== ZNF445 Zinc finger protein 445 in Homo sapiens [P59923] ==

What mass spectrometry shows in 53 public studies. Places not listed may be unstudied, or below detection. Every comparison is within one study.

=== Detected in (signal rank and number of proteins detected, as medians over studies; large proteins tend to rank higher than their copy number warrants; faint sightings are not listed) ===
* D283 Med cells | no. 2800 of 9600 (1 study)
* iPSC-derived neural cells | no. 3100 of 8300 (1 study)
* lentoid bodies | no. 3200 of 8700 (1 study)
* CD34+ hematopoietic stem/progenitor cells | no. 3400 of 7000 (1 study)
* VCaP cells | no. 3700 of 7100 (1 study)
* KBM-7 cells | no. 4100 of 7500 (1 study)
* iPSC-derived neuronal cells | no. 4300 of 7600 (1 study)
* HepG2 cells | no. 4700 of 8200 (1 study)
* NCI-H660 cells | no. 5200 of 9500 (1 study)
* LS1034 cells | no. 4800 of 7900 (1 study)
* HEK293T cells | no. 4600 of 7400 (2 studies, 4000 to 5200)
* K562 cells | no. 5100 of 7900 (2 studies, 5000 to 5100)
* medulloblastoma | no. 5200 of 8200 (1 study)
* medulloblastoma tumor | no. 5300 of 8300 (1 study)
* OCI-Ly1 cells | no. 5200 of 7900 (1 study)
* Huh7 cells | no. 5600 of 9100 (2 studies, 4300 to 6800)
* neural stem cells | no. 5500 of 8400 (2 studies, 4400 to 6700)
* Merkel cell carcinoma xenograft tumor (Homo sapiens with Mus musculus) | no. 6300 of 11000 (1 study)
* iPSC-derived cardiomyocytes | no. 6500 of 11000 (1 study)
* iPSC-derived dopaminergic neurons | no. 5900 of 8800 (1 study)
* SH-SY5Y cells | no. 6200 of 9400 (2 studies)

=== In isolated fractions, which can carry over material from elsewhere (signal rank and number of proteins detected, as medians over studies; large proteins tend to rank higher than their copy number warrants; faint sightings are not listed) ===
* HEK293T cells, microsomes | no. 1400 of 5600 (1 study)

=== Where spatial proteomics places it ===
* nucleus | NCI-H2009 cells, HEK293 cells, iNeurons

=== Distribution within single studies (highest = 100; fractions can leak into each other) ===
* T47D cells 100, MCF7 cells 73, HCC1143 cells 69, CAL-51 cells 63, down to MDA-MB-157 cells 44
* P12-ICHIKAWA cells 100, RPMI-8402 cells 98, COG-LL-317 cells 95, MOLT-17 cells 85, down to TANOUE cells 30
* fractions of neural stem cells: nucleus 100, whole 45, cytosol 35
* fractions of HEK293T cells: microsomes 100, REEP5-positive ER membrane vesicles 66, whole 33
* fractions of HEK293T cells: microsomes 100, SEC61b-positive ER membrane vesicles 71, whole 51

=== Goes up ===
* Top14 abundant-protein-depleted blood plasma from adult humans; COVID-19 pneumonia vs healthy donors: 1.6x (n=10)
* proliferative early-passage human IMR90 lung fibroblasts; DMAG-17 (3 days) vs untreated: 1.7x (n=3)
* H9 human embryonic stem cells differentiating into induced neurons by NGN2 induction; day 1 vs day 0 of neuronal differentiation: 1.6x (n=2)
* H9 human embryonic stem cells differentiating into induced neurons by NGN2 induction; day 4 vs day 0 of neuronal differentiation: 2x (n=2)
* H9 human embryonic stem cells differentiating into induced neurons by NGN2 induction; day 6 vs day 0 of neuronal differentiation: 1.9x (n=2)
* H9 human embryonic stem cells differentiating into induced neurons by NGN2 induction; day 8 vs day 0 of neuronal differentiation: 2.4x (n=2); this study has 2 more such comparisons
* human iPSC-derived cells carrying doxycycline-inducible NGN2, cultured feeder-free; day 7 of neuronal induction vs undifferentiated iPSCs: 4.4x (n=3)
* human iPSC-derived cells carrying doxycycline-inducible NGN2, cultured feeder-free; day 14 of neuronal induction vs undifferentiated iPSCs: 4.2x (n=3)
* human KOLF2.1J iPSCs differentiated into neurons in culture; day 3 of neuronal differentiation vs undifferentiated iPSCs: 2.5x (n=5)
* human KOLF2.1J iPSCs differentiated into neurons in culture; day 7 of neuronal differentiation vs undifferentiated iPSCs: 3.9x (n=5)
* human KOLF2.1J iPSCs differentiated into neurons in culture; day 10 of neuronal differentiation vs undifferentiated iPSCs: 2.9x (n=5)
* human KOLF2.1J iPSCs differentiated into neurons in culture; day 14 of neuronal differentiation vs undifferentiated iPSCs: 2.8x (n=5); this study has 2 more such comparisons
* human Ff-I01 iPSCs differentiated into hepatocyte-like cells in 2D culture; day 7 of differentiation vs day 0 iPSCs: 2.4x (n=3)
* human Ff-I01 iPSCs differentiated into hepatocyte-like cells in 2D culture; day 9 of differentiation vs day 0 iPSCs: 3.8x (n=3)
* human Ff-I01 iPSCs differentiated into hepatocyte-like cells in 2D culture; day 11 of differentiation vs day 0 iPSCs: 4.6x (n=3)
* human Ff-I01 iPSCs differentiated into hepatocyte-like cells in 2D culture; day 13 of differentiation vs day 0 iPSCs: 3.3x (n=3)
* human Ff-I01 iPSCs differentiated into hepatocyte-like cells in 2D culture; day 17 of differentiation vs day 0 iPSCs: 3.4x (n=2)
* early-stage non-small cell lung cancer tumours; large cell neuroendocrine carcinoma vs adenocarcinoma: 1.5x (n=10)
* soluble nuclear fraction of human MB135 myoblasts with inducible PABPN1 Ala16; doxycycline-induced expanded PABPN1 (Ala16) vs vehicle: 1.6x (n=3)
* human NB1 neuroblastoma cells; ALKAL2 with lorlatinib vs ALKAL2 alone, 24 h: 1.7x (n=2)
* human PaTu-8988T pancreatic cancer cells; 500 nM brequinar (24 h) vs DMSO: 1.8x (n=3)
* human PaTu-8988T pancreatic cancer cells; 5 uM brequinar (24 h) vs DMSO: 1.7x (n=3)

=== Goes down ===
* brain organoids derived from human induced pluripotent stem cells; novel reassortant OROV infection vs mock: 3.2x (n=3)
* human HCT116 cells with auxin-inducible degron-tagged UPF1; auxin-induced UPF1 depletion (24 h) vs DMSO: 2x (n=4)
* human HEK293T cells; chronic heat stress 39 °C for 4 days vs 37 °C, Hsp90α knockout: 1.7x (n=3)
* human hiPSC-derived Ngn2-induced neurons vs human hiPSCs; Ngn2-induced neurons (18 days) vs hiPSCs: 1.6x (n=2)
* human iPSC-derived (KOLF2.1J) neurons differentiated for 21 days; HSV-1 (MOI 1, 5 days) vs mock infection: 1.9x (n=3)
* human MCF7 breast cancer cells; long-term estrogen-deprived (LTED) vs parental, both serum-starved and unstimulated: quantified only in parental 0 min (n=3)
* human SW1222 colorectal cancer cells; hypoxia vs normoxia, both at pH 6.4: 2.2x (n=3)
* human SW620 colorectal adenocarcinoma cells vs human SW480 colorectal adenocarcinoma cells; SW620 vs SW480 cells: 1.3x (n=3)

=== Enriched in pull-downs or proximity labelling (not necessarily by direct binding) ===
* engineered vascular tissues (fibrin-based 3D hydrogels) from primary human aortic smooth muscle cells, deglycosylated; guanidine-extracted ECM-enriched fraction vs tissue lysis buffer soluble fraction: quantified only in GuHCl ECM (n=7)
* human NCI-H69 small cell lung cancer cells; EZH2 ProtA-TurboID vs IgG control, after DMSO: 3x (n=3)
* streptavidin pull-downs after antibody-targeted ProtA-Turbo biotinylation in human U937 cells; H3K9me3-targeted ProtA-Turbo vs IgG-targeted control: 38x (n=3)
* RIME chromatin pull-downs from human VCaP cells; SUMO2/3 pull-down vs IgG control pull-down, vehicle-treated: quantified only in SUMO DMSO vehicle (n=3)

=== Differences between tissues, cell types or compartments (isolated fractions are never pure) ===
* human HEK293T cells expressing cleavable epitope-tagged REEP5; microsomes vs cell lysate: 2.8x higher (n=3)
* human HEK293T cells expressing cleavable epitope-tagged SEC61b; microsomes vs cell lysate: 1.9x higher (n=3)
* human neural stem cells; nucleus vs whole cell input: 1.9x higher (n=4)
* human neural stem cells; nucleus vs cytosol: 2.4x higher (n=4)

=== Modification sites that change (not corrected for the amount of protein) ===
* S169 phosphorylation (A0A087X0J9): human RPE-1 retinal pigment epithelial cells; DYRK1A(WT)-SFB overexpression vs parental: 2.4x lower (n=4)
* S169 phosphorylation (A0A087X0J9): human RPE-1 retinal pigment epithelial cells; kinase-dead DYRK1A(K188R)-SFB vs wild-type DYRK1A-SFB overexpression: 1.9x higher (n=4)